Schizosaccharomyces pombe SPAC631.02 Bromodomain-containing protein C631.02

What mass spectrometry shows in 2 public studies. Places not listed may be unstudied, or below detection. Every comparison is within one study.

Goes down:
- phosphate-free medium for 8 h vs before starvation, in Schizosaccharomyces pombe whole-cell lysates: 1.4-fold
- phosphate-free medium for 12 h vs before starvation, in Schizosaccharomyces pombe whole-cell lysates: 1.6-fold
- phosphate-free medium for 24 h vs before starvation, in Schizosaccharomyces pombe whole-cell lysates: 2.4-fold

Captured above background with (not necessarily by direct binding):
- Epe1-GFP pull-down vs untagged control, in anti-GFP pull-downs from Schizosaccharomyces pombe cells: quantified only in Epe1-GFP (n=3)